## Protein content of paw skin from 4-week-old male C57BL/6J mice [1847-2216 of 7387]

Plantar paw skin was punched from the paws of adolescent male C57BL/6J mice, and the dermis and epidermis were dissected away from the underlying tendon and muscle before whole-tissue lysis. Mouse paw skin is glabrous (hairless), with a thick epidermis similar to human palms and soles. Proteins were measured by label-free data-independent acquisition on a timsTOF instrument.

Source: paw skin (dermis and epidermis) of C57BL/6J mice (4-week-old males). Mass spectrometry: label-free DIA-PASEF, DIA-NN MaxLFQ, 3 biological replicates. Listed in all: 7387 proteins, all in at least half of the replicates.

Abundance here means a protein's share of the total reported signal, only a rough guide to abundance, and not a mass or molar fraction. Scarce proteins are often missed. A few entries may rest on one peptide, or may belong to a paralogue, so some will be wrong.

Cygb (Cytoglobin): 66 ppm; Fcgrt (IgG receptor FcRn large subunit p51): 66 ppm; Fam83g (Protein FAM83G): 66 ppm; Ccdc9 (Coiled-coil domain-containing protein 9): 66 ppm; Fen1 (Flap endonuclease 1): 66 ppm; Atxn2l (Ataxin-2-like protein): 66 ppm; Uba6 (Ubiquitin-like modifier-activating enzyme 6): 66 ppm; H2-Q10/H2-Q9 (H-2 class I histocompatibility antigen, Q10 alpha chain): 66 ppm; Ndrg1 (Protein NDRG1): 66 ppm; Dguok (Deoxyguanosine kinase, mitochondrial): 66 ppm; Atxn10 (Ataxin-10): 66 ppm; Sptlc1 (Serine palmitoyltransferase 1): 65 ppm; Asns (Asparagine synthetase [glutamine-hydrolyzing]): 65 ppm; P4ha1 (Prolyl 4-hydroxylase subunit alpha-1): 65 ppm; Dhrs4 (Dehydrogenase/reductase SDR family member 4): 65 ppm; Lrpap1 (Alpha-2-macroglobulin receptor-associated protein): 65 ppm; Ppa2 (Inorganic pyrophosphatase 2, mitochondrial): 65 ppm; Ppp1r12a (Protein phosphatase 1 regulatory subunit 12A): 65 ppm; Cops6 (COP9 signalosome complex subunit 6): 65 ppm.
Aip (AH receptor-interacting protein): 65 ppm; Prps1 (Ribose-phosphate pyrophosphokinase 1): 65 ppm; Gcn1 (Stalled ribosome sensor GCN1): 65 ppm; Gsk3a/Gsk3b (Glycogen synthase kinase-3 alpha): 65 ppm; Prr14 (Proline-rich protein 14): 65 ppm; Uap1/Uap1l1 (UDP-N-acetylhexosamine pyrophosphorylase): 65 ppm; Lama2 (Laminin subunit alpha-2): 65 ppm; Stx4 (Syntaxin-4): 65 ppm; Snx12 (Sorting nexin-12): 65 ppm; Tgm2 (Protein-glutamine gamma-glutamyltransferase 2): 64 ppm; Mlf2 (Myeloid leukemia factor 2): 64 ppm; Pde12 (2',5'-phosphodiesterase 12): 64 ppm; Mvk (Mevalonate kinase): 64 ppm; Macroh2a2 (Core histone macro-H2A.2): 64 ppm; Cul5 (Cullin-5): 64 ppm; Tjp2 (Tight junction protein 2): 64 ppm; Cables2 (CDK5 and ABL1 enzyme substrate 2): 64 ppm; Alg5 (Dolichyl-phosphate beta-glucosyltransferase): 64 ppm; Srsf10 (Serine/arginine-rich splicing factor 10): 64 ppm.
Ablim1 (Actin-binding LIM protein 1): 64 ppm; Ppp2r5a (Serine/threonine-protein phosphatase 2A 56 kDa regulatory subunit alpha isoform): 64 ppm; Csk (Tyrosine-protein kinase CSK): 64 ppm; Tmem65 (Transmembrane protein 65): 64 ppm; Ptpn11 (Tyrosine-protein phosphatase non-receptor type 11): 63 ppm; Loxl1 (Lysyl oxidase homolog 1): 63 ppm; Slc44a2 (Choline transporter-like protein 2): 63 ppm; Slc27a3 (Long-chain fatty acid transport protein 3): 63 ppm; Tial1 (Nucleolysin TIAR): 63 ppm; Ublcp1 (Ubiquitin-like domain-containing CTD phosphatase 1): 63 ppm; U2surp (U2 snRNP-associated SURP motif-containing protein): 63 ppm; Faf1 (FAS-associated factor 1): 63 ppm; Cnn3 (Calponin-3): 63 ppm; Ago2 (Protein argonaute-2): 63 ppm; Crtap (Cartilage-associated protein): 63 ppm; Prkcd (Protein kinase C delta type): 63 ppm; Lsm5 (U6 snRNA-associated Sm-like protein LSm5): 63 ppm; Ptgis (Prostacyclin synthase): 63 ppm; Gnaq (Guanine nucleotide-binding protein G(q) subunit alpha): 63 ppm.
Egfr (Epidermal growth factor receptor): 63 ppm; Dcun1d1 (DCN1-like protein 1): 63 ppm; Stard10 (START domain-containing protein 10): 62 ppm; Csnk1d (Casein kinase I isoform delta): 62 ppm; Ap1m2 (AP-1 complex subunit mu-2): 62 ppm; Nomo1 (BOS complex subunit NOMO1): 62 ppm; Stxbp3 (Syntaxin-binding protein 3): 62 ppm; Aldh3a2 (Aldehyde dehydrogenase family 3 member A2): 62 ppm; Fah (Fumarylacetoacetase): 62 ppm; Tsnax (Translin-associated protein X): 62 ppm; Ssr3 (Translocon-associated protein subunit gamma): 62 ppm; Snx9 (Sorting nexin-9): 62 ppm; Nenf (Neudesin): 62 ppm; Arhgef6/Arhgef7 (Rho guanine nucleotide exchange factor 6): 62 ppm; Fdx1 (Adrenodoxin, mitochondrial): 62 ppm; Klf4 (Krueppel-like factor 4): 62 ppm; Pfn2 (Profilin-2): 62 ppm; Ppp2r5c (Serine/threonine-protein phosphatase 2A 56 kDa regulatory subunit gamma isoform): 62 ppm; Dbt (Lipoamide acyltransferase component of branched-chain alpha-keto acid dehydrogenase complex, mitochondrial): 62 ppm.
Pbdc1 (Protein PBDC1): 62 ppm; Krt222 (Keratin-like protein KRT222): 62 ppm; Acaca (Acetyl-CoA carboxylase 1): 61 ppm; Scarb2 (Lysosome membrane protein 2): 61 ppm; Hnrnpul1 (Heterogeneous nuclear ribonucleoprotein U-like protein 1): 61 ppm; Akr1e2 (1,5-anhydro-D-fructose reductase): 61 ppm; Septin10 (Septin-10): 61 ppm; Chmp2b (Charged multivesicular body protein 2b): 61 ppm; Btf3l4 (Transcription factor BTF3 homolog 4): 61 ppm; Pmpca (Mitochondrial-processing peptidase subunit alpha): 61 ppm; Ccar2 (Cell cycle and apoptosis regulator protein 2): 61 ppm; Ermp1 (Endoplasmic reticulum metallopeptidase 1): 61 ppm; Kif1b/Kif1c (Kinesin-like protein KIF1B): 61 ppm; Ehd3/Ehd4 (EH domain-containing protein 3): 61 ppm; Galm (Galactose mutarotase): 61 ppm; Ranbp3 (Ran-binding protein 3): 61 ppm; Rgn (Regucalcin): 61 ppm; Gna13 (Guanine nucleotide-binding protein subunit alpha-13): 61 ppm; Lpcat3 (Lysophospholipid acyltransferase 5): 61 ppm.
Fnta (Protein farnesyltransferase/geranylgeranyltransferase type-1 subunit alpha): 61 ppm; Mta1/Mta2/Mta3 (Metastasis-associated protein MTA1): 61 ppm; Trmt6 (tRNA (adenine(58)-N(1))-methyltransferase non-catalytic subunit TRM6): 61 ppm; Hmox2 (Heme oxygenase 2): 61 ppm; Gale (UDP-glucose 4-epimerase): 61 ppm; Lypd3 (Ly6/PLAUR domain-containing protein 3): 61 ppm; Rwdd1 (RWD domain-containing protein 1): 61 ppm; Gar1 (H/ACA ribonucleoprotein complex subunit 1): 60 ppm; Ube2z (Ubiquitin-conjugating enzyme E2 Z): 60 ppm; Lrrc1/Scrib (Leucine-rich repeat-containing protein 1): 60 ppm; Edc4 (Enhancer of mRNA-decapping protein 4): 60 ppm; Myo1e/Myo1f (Unconventional myosin-Ie): 60 ppm; Rab3a (Ras-related protein Rab-3A): 60 ppm; Zmpste24 (CAAX prenyl protease 1 homolog): 60 ppm; Suclg1 (Succinate--CoA ligase [ADP/GDP-forming] subunit alpha, mitochondrial): 60 ppm; Bles03 (UPF0696 protein C11orf68 homolog): 60 ppm; Sun1 (SUN domain-containing protein 1): 60 ppm; Rbm17 (Splicing factor 45): 60 ppm; Apoo (MICOS complex subunit Mic26): 60 ppm.
Adar (Double-stranded RNA-specific adenosine deaminase): 60 ppm; Mvb12a (Multivesicular body subunit 12A): 60 ppm; Entpd1 (Ectonucleoside triphosphate diphosphohydrolase 1): 60 ppm; Msmo1 (Methylsterol monooxygenase 1): 59 ppm; Mfsd10 (Major facilitator superfamily domain-containing protein 10): 59 ppm; Il36b (Interleukin-36 beta): 59 ppm; Adrm1 (Proteasomal ubiquitin receptor ADRM1): 59 ppm; Palm (Paralemmin-1): 59 ppm; Ca12 (Carbonic anhydrase 12): 59 ppm; Pla2g2f (Group IIF secretory phospholipase A2): 59 ppm; Ank2/Ank3 (Ankyrin-2): 59 ppm; Rheb (GTP-binding protein Rheb): 59 ppm; Pin4 (Peptidyl-prolyl cis-trans isomerase NIMA-interacting 4): 59 ppm; Oxsr1 (Serine/threonine-protein kinase OSR1): 59 ppm; Fam114a1 (Protein Noxp20): 59 ppm; Tomm34 (Mitochondrial import receptor subunit TOM34): 59 ppm; Rnpep (Aminopeptidase B): 59 ppm; Ppm1b (Protein phosphatase 1B): 59 ppm; Aldh1l2 (Mitochondrial 10-formyltetrahydrofolate dehydrogenase): 59 ppm.
Tprg1 (Tumor protein p63-regulated gene 1 protein): 59 ppm; Clec10a (C-type lectin domain family 10 member A): 59 ppm; Cachd1 (VWFA and cache domain-containing protein 1): 59 ppm; Dpep1 (Dipeptidase 1): 59 ppm; Tjp1 (Tight junction protein 1): 59 ppm; Tex264 (Testis-expressed protein 264 homolog): 59 ppm; Cryl1 (Lambda-crystallin homolog): 59 ppm; Itih4 (Inter alpha-trypsin inhibitor, heavy chain 4): 59 ppm; Iqgap2 (Ras GTPase-activating-like protein IQGAP2): 59 ppm; Prpf40a (Pre-mRNA-processing factor 40 homolog A): 58 ppm; Mcm4 (DNA replication licensing factor MCM4): 58 ppm; Eci2 (Enoyl-CoA delta isomerase 2): 58 ppm; Ppp1cc (Serine/threonine-protein phosphatase PP1-gamma catalytic subunit): 58 ppm; Rpa2 (Replication protein A 32 kDa subunit): 58 ppm; Sugt1 (Protein SGT1 homolog): 58 ppm; Kdsr (3-ketodihydrosphingosine reductase): 58 ppm; Parva (Alpha-parvin): 58 ppm; Npm3 (Nucleoplasmin-3): 58 ppm; Arhgef1 (Rho guanine nucleotide exchange factor 1): 58 ppm.
Tcof1 (Treacle protein): 58 ppm; Cspg4 (Chondroitin sulfate proteoglycan 4): 58 ppm; Mark1/Mark2/Mark3/… (Serine/threonine-protein kinase MARK1): 58 ppm; Eif2b5 (Translation initiation factor eIF2B subunit epsilon): 58 ppm; Ddah1/Ddah2 (N(G),N(G)-dimethylarginine dimethylaminohydrolase 1): 58 ppm; Mup2 (Major urinary protein 2): 58 ppm; Nudcd2 (NudC domain-containing protein 2): 58 ppm; Tmed4 (Transmembrane emp24 domain-containing protein 4): 58 ppm; Agpat3 (1-acyl-sn-glycerol-3-phosphate acyltransferase gamma): 58 ppm; Stx7 (Syntaxin-7): 57 ppm; Tmem11 (Transmembrane protein 11, mitochondrial): 57 ppm; Napg (Gamma-soluble NSF attachment protein): 57 ppm; Prkar2a (cAMP-dependent protein kinase type II-alpha regulatory subunit): 57 ppm; Prl7a1 (Prolactin-7A1): 57 ppm; Htatip2 (Protein HTATIP2): 57 ppm; Srpx (Sushi-repeat-containing protein SRPX): 57 ppm; Syngr2 (Synaptogyrin-2): 57 ppm; Apeh (Acylamino-acid-releasing enzyme): 57 ppm; Rbm25 (RNA-binding protein 25): 57 ppm.
Spcs2 (Signal peptidase complex subunit 2): 57 ppm; Kdm1a (Lysine-specific histone demethylase 1A): 57 ppm; Lsp1 (Lymphocyte-specific protein 1): 57 ppm; Shtn1 (Shootin-1): 57 ppm; Ergic1 (Endoplasmic reticulum-Golgi intermediate compartment protein 1): 57 ppm; Dcps (m7GpppX diphosphatase): 57 ppm; Mogs (Mannosyl-oligosaccharide glucosidase): 57 ppm; Lss (Lanosterol synthase): 57 ppm; Snu13 (NHP2-like protein 1): 57 ppm; Ptpn6 (Tyrosine-protein phosphatase non-receptor type 6): 57 ppm; Bicra (BRD4-interacting chromatin-remodeling complex-associated protein): 57 ppm; Lrpprc (Leucine-rich PPR motif-containing protein, mitochondrial): 57 ppm; Naa25 (N-alpha-acetyltransferase 25, NatB auxiliary subunit): 57 ppm; Nhp2 (H/ACA ribonucleoprotein complex subunit 2): 57 ppm; Lamtor1 (Ragulator complex protein LAMTOR1): 56 ppm; Dctn3 (Dynactin subunit 3): 56 ppm; Igbp1 (Immunoglobulin-binding protein 1): 56 ppm; Pes1 (Pescadillo homolog): 56 ppm; Asph (Aspartyl/asparaginyl beta-hydroxylase): 56 ppm.
Plxnb2 (Plexin-B2): 56 ppm; Vamp3 (Vesicle-associated membrane protein 3): 56 ppm; Arih1 (E3 ubiquitin-protein ligase ARIH1): 56 ppm; Exoc7 (Exocyst complex component 7): 56 ppm; Cbfb (Core-binding factor subunit beta): 56 ppm; Appl2 (DCC-interacting protein 13-beta): 56 ppm; Dag1 (Dystroglycan 1): 56 ppm; Syvn1 (E3 ubiquitin-protein ligase synoviolin): 56 ppm; Lnpep (Leucyl-cystinyl aminopeptidase): 56 ppm; Spryd7 (SPRY domain-containing protein 7): 56 ppm; Atp5me (ATP synthase F(0) complex subunit e, mitochondrial): 56 ppm; Atp6ap1 (V-type proton ATPase subunit S1): 56 ppm; Dr1 (Protein Dr1): 56 ppm; Rab8b (Ras-related protein Rab-8B): 56 ppm; Dnajc7 (DnaJ homolog subfamily C member 7): 56 ppm; Pfas (Phosphoribosylformylglycinamidine synthase): 56 ppm; Ipo4 (Importin-4): 56 ppm; Bpnt2 (Golgi-resident adenosine 3',5'-bisphosphate 3'-phosphatase): 56 ppm; Cpt1a (Carnitine O-palmitoyltransferase 1, liver isoform): 55 ppm.
Acbd3 (Golgi resident protein GCP60): 55 ppm; Krt23 (Keratin, type I cytoskeletal 23): 55 ppm; Exosc8 (Exosome complex component RRP43): 55 ppm; Usp10 (Ubiquitin carboxyl-terminal hydrolase 10): 55 ppm; Lsm12 (Protein LSM12): 55 ppm; Sirt2 (NAD-dependent protein deacetylase sirtuin-2): 55 ppm; Mtrex (Exosome RNA helicase MTR4): 55 ppm; Hk2 (Hexokinase-2): 55 ppm; Acp6 (Lysophosphatidic acid phosphatase type 6): 55 ppm; Cnp (2',3'-cyclic-nucleotide 3'-phosphodiesterase): 55 ppm; Ddi2 (Protein DDI1 homolog 2): 55 ppm; Map7 (Ensconsin): 55 ppm; Nfix (Nuclear factor 1 X-type): 55 ppm; Dlg1 (Disks large homolog 1): 55 ppm; Eif2b1 (Translation initiation factor eIF2B subunit alpha): 55 ppm; Steap3 (Metalloreductase STEAP3): 55 ppm; Bphl (Serine hydrolase BPHL): 55 ppm; Arhgdib (Rho GDP-dissociation inhibitor 2): 55 ppm; Pym1 (Partner of Y14 and mago): 55 ppm.
Itgav (Integrin alpha-V): 54 ppm; Sts (Steryl-sulfatase): 54 ppm; Cpsf7 (Cleavage and polyadenylation specificity factor subunit 7): 54 ppm; Setd3 (Actin-histidine N-methyltransferase): 54 ppm; Pcnp (PEST proteolytic signal-containing nuclear protein): 54 ppm; Supt5h (Transcription elongation factor SPT5): 54 ppm; Exosc4 (Exosome complex component RRP41): 54 ppm; Atp6v1c2 (V-type proton ATPase subunit C 2): 54 ppm; Alox12e (Polyunsaturated fatty acid (12S)/(13S)-lipoxygenase, epidermal-type): 54 ppm; Mpst (3-mercaptopyruvate sulfurtransferase): 54 ppm; Asah1 (Acid ceramidase): 54 ppm; Gabarapl2 (Gamma-aminobutyric acid receptor-associated protein-like 2): 54 ppm; Vasp (Vasodilator-stimulated phosphoprotein): 54 ppm; Fyn/Src/Yes1 (Tyrosine-protein kinase Fyn): 54 ppm; Plxdc2 (Plexin domain-containing protein 2): 54 ppm; Prpf31 (U4/U6 small nuclear ribonucleoprotein Prp31): 54 ppm; Prpsap1/Prpsap2 (Phosphoribosyl pyrophosphate synthase-associated protein 1): 54 ppm; Hcfc1 (Host cell factor 1): 54 ppm; Rbbp9 (Serine hydrolase RBBP9): 54 ppm.
Gsta4 (Glutathione S-transferase A4): 54 ppm; Cisd1 (CDGSH iron-sulfur domain-containing protein 1): 54 ppm; Smarcc2 (SWI/SNF complex subunit SMARCC2): 54 ppm; Snrpb/Snrpn (Small nuclear ribonucleoprotein-associated protein B): 53 ppm; Pxmp4 (Peroxisomal membrane protein 4): 53 ppm; Lzic (Protein LZIC): 53 ppm; Sdr16c5/Sdr16c6 (Epidermal retinol dehydrogenase 2): 53 ppm; Ubr4 (E3 ubiquitin-protein ligase UBR4): 53 ppm; Rpa1 (Replication protein A 70 kDa DNA-binding subunit): 53 ppm; Pdlim7 (PDZ and LIM domain protein 7): 53 ppm; Lyve1 (Lymphatic vessel endothelial hyaluronic acid receptor 1): 53 ppm; Golga2 (Golgin subfamily A member 2): 53 ppm; Pip (Prolactin-inducible protein homolog): 53 ppm; Ndufa11 (NADH dehydrogenase [ubiquinone] 1 alpha subcomplex subunit 11): 53 ppm; Pgam5 (Serine/threonine-protein phosphatase PGAM5, mitochondrial): 53 ppm; Sh3glb2 (Endophilin-B2): 53 ppm; Rnmt (mRNA cap guanine-N(7) methyltransferase): 53 ppm; Exosc7 (Exosome complex exonuclease RRP42): 53 ppm; Abhd12 (Lysophosphatidylserine lipase ABHD12): 53 ppm.
Gsk3b (Glycogen synthase kinase-3 beta): 53 ppm; Sord (Sorbitol dehydrogenase): 53 ppm; Tmem63a (Mechanosensitive cation channel TMEM63A): 53 ppm; Pmvk (Phosphomevalonate kinase): 53 ppm; Hsph1 (Heat shock protein 105 kDa): 53 ppm; Snap23 (Synaptosomal-associated protein 23): 53 ppm; Asb6 (Ankyrin repeat and SOCS box protein 6): 53 ppm; Vps36 (Vacuolar protein-sorting-associated protein 36): 53 ppm; Ufc1 (Ubiquitin-fold modifier-conjugating enzyme 1): 53 ppm; Ranbp2 (E3 SUMO-protein ligase RanBP2): 53 ppm; Nt5c3a (Cytosolic 5'-nucleotidase 3A): 53 ppm; Alox12 (Polyunsaturated fatty acid lipoxygenase ALOX12): 53 ppm; Ndufab1 (Acyl carrier protein, mitochondrial): 53 ppm; Mccc1 (Methylcrotonoyl-CoA carboxylase subunit alpha, mitochondrial): 53 ppm; Atg4b (Cysteine protease ATG4B): 53 ppm; Mpp1 (55 kDa erythrocyte membrane protein): 53 ppm; Fkbp5 (Peptidyl-prolyl cis-trans isomerase FKBP5): 53 ppm; Eif1ax (Eukaryotic translation initiation factor 1A, X-chromosomal): 53 ppm; Ube2e1 (Ubiquitin-conjugating enzyme E2 E1): 52 ppm.
Rab3d (Ras-related protein Rab-3D): 52 ppm; Srrm2 (Serine/arginine repetitive matrix protein 2): 52 ppm; Stoml2 (Stomatin-like protein 2, mitochondrial): 52 ppm; Sorbs2 (Sorbin and SH3 domain-containing protein 2): 52 ppm; Acp7 (Acid phosphatase type 7): 52 ppm; Acadsb (Short/branched chain specific acyl-CoA dehydrogenase, mitochondrial): 52 ppm; Mgp (Matrix Gla protein): 52 ppm; Prpf6 (Pre-mRNA-processing factor 6): 52 ppm; Nxf1 (Nuclear RNA export factor 1): 52 ppm; Acyp1 (Acylphosphatase-1): 52 ppm; Sh3bp1 (SH3 domain-binding protein 1): 52 ppm; Srp14 (Signal recognition particle 14 kDa protein): 52 ppm; Lsm14a (Protein LSM14 homolog A): 52 ppm; Prpf3 (U4/U6 small nuclear ribonucleoprotein Prp3): 52 ppm; Tbcd (Tubulin-specific chaperone D): 52 ppm; Ddc (Aromatic-L-amino-acid decarboxylase): 52 ppm; Smpd1 (Sphingomyelin phosphodiesterase): 52 ppm; Fscn1 (Fascin): 52 ppm; Gtf2f2 (General transcription factor IIF subunit 2): 52 ppm.
Ncbp1 (Nuclear cap-binding protein subunit 1): 52 ppm; Ecpas (Proteasome adapter and scaffold protein ECM29): 52 ppm; Atad1 (Outer mitochondrial transmembrane helix translocase): 52 ppm; Uba5 (Ubiquitin-like modifier-activating enzyme 5): 52 ppm; Qki (KH domain-containing RNA-binding protein QKI): 52 ppm; Baiap2 (BAR/IMD domain-containing adapter protein 2): 52 ppm; Ppp2r5e (Serine/threonine-protein phosphatase 2A 56 kDa regulatory subunit epsilon isoform): 52 ppm; Tlcd3a (TLC domain-containing protein 3A): 52 ppm; Fip1l1 (Pre-mRNA 3'-end-processing factor FIP1): 52 ppm; Timm44 (Mitochondrial import inner membrane translocase subunit TIM44): 52 ppm; Pmpcb (Mitochondrial-processing peptidase subunit beta): 51 ppm; Endod1 (Endonuclease domain-containing 1 protein): 51 ppm; Coro7 (Coronin-7): 51 ppm; Abhd6 (Monoacylglycerol lipase ABHD6): 51 ppm; Pggt1b (Geranylgeranyl transferase type-1 subunit beta): 51 ppm; Cul2 (Cullin-2): 51 ppm; Mcm6 (DNA replication licensing factor MCM6): 51 ppm; Wnk1 (Serine/threonine-protein kinase WNK1): 51 ppm; Tmx4 (Thioredoxin-related transmembrane protein 4): 51 ppm.
Krt20/Krt32/Krt36/… (Keratin, type I cytoskeletal 20): 51 ppm; Atp13a1 (Endoplasmic reticulum transmembrane helix translocase): 51 ppm; Fhl2 (Four and a half LIM domains protein 2): 51 ppm; Atg7 (Ubiquitin-like modifier-activating enzyme ATG7): 51 ppm; Shoc2 (Leucine-rich repeat protein SHOC-2): 51 ppm; Vps28 (Vacuolar protein sorting-associated protein 28 homolog): 51 ppm; Ankfy1 (Rabankyrin-5): 51 ppm; Tnpo3 (Transportin-3): 51 ppm; Sec63 (Translocation protein SEC63 homolog): 51 ppm; Hacd2 (Very-long-chain (3R)-3-hydroxyacyl-CoA dehydratase 2): 51 ppm; Rbm22 (Pre-mRNA-splicing factor RBM22): 51 ppm; Rabgap1 (Rab GTPase-activating protein 1): 51 ppm; Ppid (Peptidyl-prolyl cis-trans isomerase D): 51 ppm; Anapc2 (Anaphase-promoting complex subunit 2): 51 ppm; Ace (Angiotensin-converting enzyme): 51 ppm; Slc25a13 (Electrogenic aspartate/glutamate antiporter SLC25A13, mitochondrial): 50 ppm; Golt1b (Vesicle transport protein GOT1B): 50 ppm; Rock1/Rock2 (Rho-associated protein kinase 1): 50 ppm; Tbl2 (Transducin beta-like protein 2): 50 ppm.
Fbxo6 (F-box only protein 6): 50 ppm; Ahcyl2 (Putative adenosylhomocysteinase 3): 50 ppm; Atp11a (Phospholipid-transporting ATPase IH): 50 ppm; Prmt5 (Protein arginine N-methyltransferase 5): 50 ppm; Fgfbp1 (Fibroblast growth factor-binding protein 1): 50 ppm; Aldh7a1 (Alpha-aminoadipic semialdehyde dehydrogenase): 50 ppm; Camk2d (Calcium/calmodulin-dependent protein kinase type II subunit delta): 50 ppm; Hsd17b8 ((3R)-3-hydroxyacyl-CoA dehydrogenase): 50 ppm; Sh3glb1 (Endophilin-B1): 50 ppm; Ctnna2 (Catenin alpha-2): 50 ppm; Aplp2/App (Amyloid beta precursor like protein 2): 50 ppm; Map6 (Microtubule-associated protein 6): 50 ppm; Acot2 (Acyl-coenzyme A thioesterase 2, mitochondrial): 50 ppm; Ccar1 (Cell division cycle and apoptosis regulator protein 1): 50 ppm; Nectin4 (Nectin-4): 50 ppm; Gstt3 (Glutathione S-transferase theta-3): 50 ppm; Eif4g3 (Eukaryotic translation initiation factor 4 gamma 3): 50 ppm; Pi4ka (Phosphatidylinositol 4-kinase alpha): 50 ppm; Umps (Uridine 5'-monophosphate synthase): 50 ppm.
Gtf2i (General transcription factor II-I): 50 ppm; Krt26 (Keratin, type I cytoskeletal 26): 50 ppm; Pdhx (Pyruvate dehydrogenase protein X component, mitochondrial): 50 ppm; Plin1 (Perilipin-1): 50 ppm; Ptpn1 (Tyrosine-protein phosphatase non-receptor type 1): 50 ppm; Ufl1 (E3 UFM1-protein ligase 1): 50 ppm; Igkc (Immunoglobulin kappa constant): 50 ppm; Smarce1 (SWI/SNF-related matrix-associated actin-dependent regulator of chromatin subfamily E member 1): 50 ppm; Stard4 (StAR-related lipid transfer protein 4): 50 ppm.